## Rhodotorula toruloides RHTO_08159, SFRS protein kinase [M7WXL7]

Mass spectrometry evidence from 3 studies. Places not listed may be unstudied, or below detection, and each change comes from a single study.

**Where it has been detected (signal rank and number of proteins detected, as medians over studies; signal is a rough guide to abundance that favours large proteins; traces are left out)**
cultured cells [#1100 of 2800 (3 studies, 980 to 1300)]

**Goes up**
xylose vs glucose as sole carbon source — Rhodotorula toruloides CBS 14 cells grown in batch bioreactor cultures under nitrogen limitation — 1.7-fold (n=3)
120 h stationary phase vs 48 h exponential phase — Rhodotorula toruloides cells grown on xylose in batch bioreactors — 1.6-fold (n=3)
168 h late stationary phase vs 48 h exponential phase — Rhodotorula toruloides cells grown on xylose in batch bioreactors — 1.5-fold (n=3)